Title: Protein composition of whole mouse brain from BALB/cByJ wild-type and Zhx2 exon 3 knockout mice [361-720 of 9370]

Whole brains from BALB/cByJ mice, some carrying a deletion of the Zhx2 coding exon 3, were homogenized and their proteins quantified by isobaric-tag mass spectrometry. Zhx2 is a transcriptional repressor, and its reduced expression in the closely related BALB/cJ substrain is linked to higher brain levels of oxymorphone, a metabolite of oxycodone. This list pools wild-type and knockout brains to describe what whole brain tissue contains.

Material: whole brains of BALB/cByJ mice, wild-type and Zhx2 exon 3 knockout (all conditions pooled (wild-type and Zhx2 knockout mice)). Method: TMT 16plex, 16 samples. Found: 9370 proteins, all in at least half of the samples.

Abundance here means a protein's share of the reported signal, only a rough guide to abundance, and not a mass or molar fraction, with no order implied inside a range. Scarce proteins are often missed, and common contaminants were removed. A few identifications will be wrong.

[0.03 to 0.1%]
gene name	protein
Abr	Active breakpoint cluster region-related protein
Acaca	Acetyl-CoA carboxylase 1
Acadl	Long-chain specific acyl-CoA dehydrogenase, mitochondrial
Acat1	Acetyl-CoA acetyltransferase, mitochondrial
Aco1	Cytoplasmic aconitate hydratase
Acsl1	Long-chain-fatty-acid--CoA ligase 1
Actn2	Alpha-actinin-2
Actr3	Actin-related protein 3
Add2	Beta-adducin
Afdn	Afadin
Afg3l2	Mitochondrial inner membrane m-AAA protease component AFG3L2
Aifm1	Apoptosis-inducing factor 1, mitochondrial
Ak1	Adenylate kinase isoenzyme 1
Aldh6a1	Methylmalonate-semialdehyde/malonate-semialdehyde dehydrogenase [acylating], mitochondrial
Aldh9a1	4-trimethylaminobutyraldehyde dehydrogenase
Amph	Amphiphysin
Ank1	Ankyrin-1
Anxa5	Annexin A5
Anxa7	Annexin A7
Arcn1	Coatomer subunit delta
Arf1/Arf3	ADP-ribosylation factor 1
Atl1	Atlastin-1
Atp1b2	Sodium/potassium-transporting ATPase subunit beta-2
Atp5pb	ATP synthase peripheral stalk subunit b, mitochondrial
Atp5pd	ATP synthase peripheral stalk subunit d, mitochondrial
Atp6v1e1	V-type proton ATPase subunit E 1
Atp6v1h	V-type proton ATPase subunit H
Auh	Methylglutaconyl-CoA hydratase, mitochondrial
Bcas1	Breast carcinoma-amplified sequence 1 homolog
Bdh1	D-beta-hydroxybutyrate dehydrogenase, mitochondrial
Blmh	Bleomycin hydrolase
Ca2	Carbonic anhydrase 2
Calr	Calreticulin
Camsap2	Calmodulin-regulated spectrin-associated protein 2
Cap1	Adenylyl cyclase-associated protein 1
Capzb	F-actin-capping protein subunit beta
Cask	Peripheral plasma membrane protein CASK
Cct7	T-complex protein 1 subunit eta
Cdc42bpb	Serine/threonine-protein kinase MRCK beta
Cep170b	Centrosomal protein of 170 kDa protein B
Cfl2	Cofilin-2
Cit	Citron Rho-interacting kinase
Clasp2	CLIP-associating protein 2
Clic4	Chloride intracellular channel protein 4
Clip1	CAP-Gly domain-containing linker protein 1
Clip2	CAP-Gly domain-containing linker protein 2
Cltb	Clathrin light chain B
Cndp2	Cytosolic non-specific dipeptidase
Cnksr2	Connector enhancer of kinase suppressor of ras 2
Cntnap1	Contactin-associated protein 1
Copb2	Coatomer subunit beta'
Cops2	COP9 signalosome complex subunit 2
Cops5	COP9 signalosome complex subunit 5
Coro1b	Coronin-1B
Cox5a	Cytochrome c oxidase subunit 5A, mitochondrial
Cox6b1	Cytochrome c oxidase subunit 6B1
Cox6c	Cytochrome c oxidase subunit 6C
Cox7c	Cytochrome c oxidase subunit 7C, mitochondrial
Cpne6	Copine-6
Crym	Ketimine reductase mu-crystallin
Cse1l	Exportin-2
Cul2	Cullin-2
Cul5	Cullin-5
Cyc1	Cytochrome c1, heme protein, mitochondrial
Cycs	Cytochrome c, somatic
Dbn1	Drebrin
Dclk1	Serine/threonine-protein kinase DCLK1
Dctn2	Dynactin subunit 2
Ddx3y	ATP-dependent RNA helicase DDX3Y
Dhx29	ATP-dependent RNA helicase DHX29
Dhx9	ATP-dependent RNA helicase A
Dlg1	Disks large homolog 1
Dlg4	Disks large homolog 4
Dnpep	Aspartyl aminopeptidase
Dpysl4	Dihydropyrimidinase-related protein 4
Dpysl5	Dihydropyrimidinase-related protein 5
Ehd3	EH domain-containing protein 3
Eif3a	Eukaryotic translation initiation factor 3 subunit A
Eif4a1	Eukaryotic initiation factor 4A-I
Elavl4	ELAV-like protein 4
Epb41l2	Band 4.1-like protein 2
Erc2	ERC protein 2
Esd	S-formylglutathione hydrolase
Etfdh	Electron transfer flavoprotein-ubiquinone oxidoreductase, mitochondrial
Fastk	Fas-activated serine/threonine kinase
Flna	Filamin-A
Flot2	Flotillin-2
Fscn1	Fascin
G6pdx	Glucose-6-phosphate 1-dehydrogenase X
Gad2	Glutamate decarboxylase 2
Gdap1	Ganglioside-induced differentiation-associated protein 1
Glrx3	Glutaredoxin-3
Gnaq	Guanine nucleotide-binding protein G(q) subunit alpha
Gnaz	Guanine nucleotide-binding protein G(z) subunit alpha
Gphn	Gephyrin
Gpm6a	Neuronal membrane glycoprotein M6-a
Grin1	Glutamate receptor ionotropic, NMDA 1
Gripap1	GRIP1-associated protein 1
Gstp1/Gstp2	Glutathione S-transferase P 1
Gtpbp1	GTP-binding protein 1
H1-0	Histone H1.0
H3-3a/H3-5	Histone H3.3
Hbb-b2	Hemoglobin subunit beta-2
Hdlbp	Vigilin
Hibch	3-hydroxyisobutyryl-CoA hydrolase, mitochondrial
Hnrnpa0	Heterogeneous nuclear ribonucleoprotein A0
Hnrnpa3	Heterogeneous nuclear ribonucleoprotein A3
Hnrnpd	Heterogeneous nuclear ribonucleoprotein D0
Hnrnpl	Heterogeneous nuclear ribonucleoprotein L
Hnrnpul2	Heterogeneous nuclear ribonucleoprotein U-like protein 2
Hspa2	Heat shock-related 70 kDa protein 2
Hspe1	10 kDa heat shock protein, mitochondrial
Htt	Huntingtin
Huwe1	E3 ubiquitin-protein ligase HUWE1
Idh1	Isocitrate dehydrogenase [NADP] cytoplasmic
Idh2	Isocitrate dehydrogenase [NADP], mitochondrial
Ipo5	Importin-5
Iqsec1	IQ motif and SEC7 domain-containing protein 1
Itsn1	Intersectin-1
Kcnab2	Voltage-gated potassium channel subunit beta-2
Kif21a	Kinesin-like protein KIF21A
Kpnb1	Importin subunit beta-1
Ktn1	Kinectin
Lap3	Cytosol aminopeptidase
Ldha	L-lactate dehydrogenase A chain
Lmnb1	Lamin-B1
Lmnb2	Lamin-B2
Lonp1	Lon protease homolog, mitochondrial
Lta4h	Leukotriene A-4 hydrolase
Madd	MAP kinase-activating death domain protein
Map2k1	Dual specificity mitogen-activated protein kinase kinase 1
Mapre3	Microtubule-associated protein RP/EB family member 3
Mapt	Microtubule-associated protein tau
Marcks	Myristoylated alanine-rich C-kinase substrate
Mical3	[F-actin]-monooxygenase MICAL3
Mink1	Misshapen-like kinase 1
Msn	Moesin
Mtch2	Mitochondrial carrier homolog 2
Mthfd1	C-1-tetrahydrofolate synthase, cytoplasmic
Mtor	Serine/threonine-protein kinase mTOR
Mtx2	Metaxin-2
Mug1/Mug2	Murinoglobulin-1
Myef2	Myelin expression factor 2
Myh11	Myosin-11
Myh14	Myosin-14
Myl12b	Myosin regulatory light chain 12B
Myl6	Myosin light polypeptide 6
Myo6	Unconventional myosin-VI
Nap1l1	Nucleosome assembly protein 1-like 1
Nap1l4	Nucleosome assembly protein 1-like 4
Nars1	Asparagine--tRNA ligase, cytoplasmic
Ncald	Neurocalcin-delta
Ndufa10	NADH dehydrogenase [ubiquinone] 1 alpha subcomplex subunit 10, mitochondrial
Ndufa12	NADH dehydrogenase [ubiquinone] 1 alpha subcomplex subunit 12
Ndufa13	NADH dehydrogenase [ubiquinone] 1 alpha subcomplex subunit 13
Ndufb10	NADH dehydrogenase [ubiquinone] 1 beta subcomplex subunit 10
Ndufc2	NADH dehydrogenase [ubiquinone] 1 subunit C2
Ndufs2	NADH dehydrogenase [ubiquinone] iron-sulfur protein 2, mitochondrial
Ndufs3	NADH dehydrogenase [ubiquinone] iron-sulfur protein 3, mitochondrial
Ndufv1	NADH dehydrogenase [ubiquinone] flavoprotein 1, mitochondrial
Nedd4l	E3 ubiquitin-protein ligase NEDD4-like
Nf1	Neurofibromin
Nipsnap1	Protein NipSnap homolog 1
Nnt	NAD(P) transhydrogenase, mitochondrial
Nos1	Nitric oxide synthase 1
Npm1	Nucleophosmin
Nptn	Neuroplastin
Nrcam	Neuronal cell adhesion molecule
Nt5dc3	5'-nucleotidase domain-containing protein 3
Ogt	UDP-N-acetylglucosamine--peptide N-acetylglucosaminyltransferase 110 kDa subunit
Ola1	Obg-like ATPase 1
Osbpl1a	Oxysterol-binding protein-related protein 1
Oxr1	Oxidation resistance protein 1
Pa2g4	Proliferation-associated protein 2G4
Paics	Bifunctional phosphoribosylaminoimidazole carboxylase/phosphoribosylaminoimidazole succinocarboxamide synthetase
Pak1	Serine/threonine-protein kinase PAK 1
Pak2	Serine/threonine-protein kinase PAK 2
Pals2	Protein PALS2
Park7	Parkinson disease protein 7 homolog
Pcmt1	Protein-L-isoaspartate(D-aspartate) O-methyltransferase
Pde2a	cGMP-dependent 3',5'-cyclic phosphodiesterase
Pds5b	Sister chromatid cohesion protein PDS5 homolog B
Pebp1	Phosphatidylethanolamine-binding protein 1
Pfkl	ATP-dependent 6-phosphofructokinase, liver type
Pgd	6-phosphogluconate dehydrogenase, decarboxylating
Phgdh	D-3-phosphoglycerate dehydrogenase
Phyhip	Phytanoyl-CoA hydroxylase-interacting protein
Pitpna	Phosphatidylinositol transfer protein alpha isoform
Pkp4	Plakophilin-4
Plxna4	Plexin-A4
Por	NADPH--cytochrome P450 reductase
Ppa1	Inorganic pyrophosphatase
Ppfia3	Liprin-alpha-3
Ppp1cb	Serine/threonine-protein phosphatase PP1-beta catalytic subunit
Prdx1	Peroxiredoxin-1
Prdx3	Thioredoxin-dependent peroxide reductase, mitochondrial
Prep	Prolyl endopeptidase
Prkar1a	cAMP-dependent protein kinase type I-alpha regulatory subunit
Prkca	Protein kinase C alpha type
Prkce	Protein kinase C epsilon type
Prkcg	Protein kinase C gamma type
Prpf19	Pre-mRNA-processing factor 19
Prpf8	Pre-mRNA-processing-splicing factor 8
Prps1	Ribose-phosphate pyrophosphokinase 1
Psmc6	26S proteasome regulatory subunit 10B
Psmd1	26S proteasome non-ATPase regulatory subunit 1
Psmd2	26S proteasome non-ATPase regulatory subunit 2
Psmd6	26S proteasome non-ATPase regulatory subunit 6
Ptprz1	Receptor-type tyrosine-protein phosphatase zeta
Rab2a	Ras-related protein Rab-2A
Rap1gds1	Rap1 GTPase-GDP dissociation stimulator 1
Rapgef2	Rap guanine nucleotide exchange factor 2
Rars1	Arginine--tRNA ligase, cytoplasmic
Rbmxl1	RNA binding motif protein, X-linked-like-1
Rpl15	Large ribosomal subunit protein eL15
Rpl3	Large ribosomal subunit protein uL3
Rpl4	Large ribosomal subunit protein uL4
Rpl7	Large ribosomal subunit protein uL30
Rps2	Small ribosomal subunit protein uS5
Rps3	Small ribosomal subunit protein uS3
Rps3a	Small ribosomal subunit protein eS1
Rps7	Small ribosomal subunit protein eS7
Rpsa	Small ribosomal subunit protein uS2
Rtn3	Reticulon-3
Rufy3	Protein RUFY3
Ruvbl1	RuvB-like 1
Sars1	Serine--tRNA ligase, cytoplasmic
Scn2a	Sodium channel protein type 2 subunit alpha
Septin5	Septin-5
Septin8	Septin-8
Septin9	Septin-9
Sfpq	Splicing factor, proline- and glutamine-rich
Sfxn3	Sideroflexin-3
Sgip1	SH3-containing GRB2-like protein 3-interacting protein 1
Sh3gl2	Endophilin-A1
Shank1	SH3 and multiple ankyrin repeat domains protein 1
Shank2	SH3 and multiple ankyrin repeat domains protein 2
Shank3	SH3 and multiple ankyrin repeat domains protein 3
Slc12a2	Solute carrier family 12 member 2
Slc17a7	Vesicular glutamate transporter 1
Slc25a11	Mitochondrial 2-oxoglutarate/malate carrier protein
Slc25a22	Mitochondrial glutamate carrier 1
Slc27a4	Long-chain fatty acid transport protein 4
Smc1a	Structural maintenance of chromosomes protein 1A
Snrnp200	U5 small nuclear ribonucleoprotein 200 kDa helicase
Sorbs2	Sorbin and SH3 domain-containing protein 2
Srsf1	Serine/arginine-rich splicing factor 1
Stk39	STE20/SPS1-related proline-alanine-rich protein kinase
Stx1a	Syntaxin-1A
Stxbp5	Syntaxin-binding protein 5
Synpo	Synaptopodin
Tardbp	TAR DNA-binding protein 43
Tf	Serotransferrin
Thop1	Thimet oligopeptidase
Tln1	Talin-1
Tnc	Tenascin
Top2b	DNA topoisomerase 2-beta
Tpm1	Tropomyosin alpha-1 chain
Tpp2	Tripeptidyl-peptidase 2
Tpr	Nucleoprotein TPR
Trap1	Heat shock protein 75 kDa, mitochondrial
Trim28	Transcription intermediary factor 1-beta
Tst	Thiosulfate sulfurtransferase
Uggt1	UDP-glucose:glycoprotein glucosyltransferase 1
Ugp2	UTP--glucose-1-phosphate uridylyltransferase
Unc13a	Protein unc-13 homolog A
Upf1	Regulator of nonsense transcripts 1
Uqcrb	Cytochrome b-c1 complex subunit 7
Uqcrc1	Cytochrome b-c1 complex subunit 1, mitochondrial
Usp7	Ubiquitin carboxyl-terminal hydrolase 7
Usp9x	Ubiquitin carboxyl-terminal hydrolase 9X
Vapa	Vesicle-associated membrane protein-associated protein A
Wdfy3	WD repeat and FYVE domain-containing protein 3
Wdr1	WD repeat-containing protein 1
Wdr47	WD repeat-containing protein 47
Wdr7	WD repeat-containing protein 7
Yars1	Tyrosine--tRNA ligase, cytoplasmic
Ywhag	14-3-3 protein gamma

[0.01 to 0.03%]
gene	name
Acad9	Complex I assembly factor ACAD9, mitochondrial
Adcy5	Adenylate cyclase type 5
Akr1a1	Aldo-keto reductase family 1 member A1
Arfgef2	Brefeldin A-inhibited guanine nucleotide-exchange protein 2
Arpc2	Actin-related protein 2/3 complex subunit 2
Atp6v1g2	V-type proton ATPase subunit G 2
Atp8a1	Phospholipid-transporting ATPase IA
Cacnb4	Voltage-dependent L-type calcium channel subunit beta-4
Cars1	Cysteine--tRNA ligase, cytoplasmic
Chd4	Chromodomain-helicase-DNA-binding protein 4
Cmas	N-acylneuraminate cytidylyltransferase
Copa	Coatomer subunit alpha
Copb1	Coatomer subunit beta
Cox4i1	Cytochrome c oxidase subunit 4 isoform 1, mitochondrial
Csde1	Cold shock domain-containing protein E1
Ctnnb1	Catenin beta-1
Cttnbp2	Cortactin-binding protein 2
Dbi	Acyl-CoA-binding protein
Dhx30	ATP-dependent RNA helicase DHX30
Dlg3	Disks large homolog 3
Dpp10	Inactive dipeptidyl peptidase 10
Eif3l	Eukaryotic translation initiation factor 3 subunit L
Eps15l1	Epidermal growth factor receptor substrate 15-like 1
Fis1	Mitochondrial fission 1 protein
Flnb	Filamin-B
Gk	Glycerol kinase
Gnai2	Guanine nucleotide-binding protein G(i) subunit alpha-2
Grk2	Beta-adrenergic receptor kinase 1
Grm3	Metabotropic glutamate receptor 3
Hgs	Hepatocyte growth factor-regulated tyrosine kinase substrate
Homer1	Homer protein homolog 1
Hsd17b4	Peroxisomal multifunctional enzyme type 2
Itpr3	Inositol 1,4,5-trisphosphate-gated calcium channel ITPR3
Khsrp	Far upstream element-binding protein 2
Kif5b	Kinesin-1 heavy chain
Lars1	Leucine--tRNA ligase, cytoplasmic
Lgi1	Leucine-rich glioma-inactivated protein 1
Lrrc7	Leucine-rich repeat-containing protein 7
Macroh2a2	Core histone macro-H2A.2
Mapk3	Mitogen-activated protein kinase 3
Mgll	Monoglyceride lipase
Napg	Gamma-soluble NSF attachment protein
Palm	Paralemmin-1
Pdxk	Pyridoxal kinase
Pfn1	Profilin-1
Phf24	PHD finger protein 24
Pitrm1	Presequence protease, mitochondrial
Ppib	Peptidyl-prolyl cis-trans isomerase B
Ppid	Peptidyl-prolyl cis-trans isomerase D
Prrc2c	Protein PRRC2C
Psmc1	26S proteasome regulatory subunit 4
Ptk2b	Protein-tyrosine kinase 2-beta
Ptpa	Serine/threonine-protein phosphatase 2A activator
Pzp	Pregnancy zone protein
Qdpr	Dihydropteridine reductase
Rab6a	Ras-related protein Rab-6A
Rapgef4	Rap guanine nucleotide exchange factor 4
Rasa3	Ras GTPase-activating protein 3
Rgs7	Regulator of G-protein signaling 7
Rims1	Regulating synaptic membrane exocytosis protein 1
Rogdi	Protein rogdi homolog
Rpl32	Large ribosomal subunit protein eL32
Rpl35	Large ribosomal subunit protein uL29
Rps6	Small ribosomal subunit protein eS6
Sbf1	Myotubularin-related protein 5
Sec22b	Vesicle-trafficking protein SEC22b
Septin2	Septin-2
Sf3b1	Splicing factor 3B subunit 1
Skt	Sickle tail protein
Slc1a4	Neutral amino acid transporter A
Snap47	Synaptosomal-associated protein 47
Snx2	Sorting nexin-2
Srgap3	SLIT-ROBO Rho GTPase-activating protein 3
Ssb	Lupus La protein homolog
Tagln3	Transgelin-3
Taldo1	Transaldolase
Ube2o	(E3-independent) E2 ubiquitin-conjugating enzyme UBE2O
Ube3a	Ubiquitin-protein ligase E3A
Usp14	Ubiquitin carboxyl-terminal hydrolase 14
Vars1	Valine--tRNA ligase
Wars1	Tryptophan--tRNA ligase, cytoplasmic
Wdr37	WD repeat-containing protein 37